Dmel\CG32147 – RE07960p, Drosophila melanogaster

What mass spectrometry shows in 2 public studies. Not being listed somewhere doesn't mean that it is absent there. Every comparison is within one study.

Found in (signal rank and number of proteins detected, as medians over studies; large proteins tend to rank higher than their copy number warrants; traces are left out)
- S2R+ cells	#2300 of 4200 (1 study)

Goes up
- salm knockdown vs wild type — indirect flight muscles of adult Drosophila melanogaster — 1.8x (n=2)

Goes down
- Fl(2)d knockdown vs lacZ control knockdown — Drosophila S2R+ cells — 1.7x (n=4)
- Virilizer knockdown vs lacZ control knockdown — Drosophila S2R+ cells — 1.8x (n=4)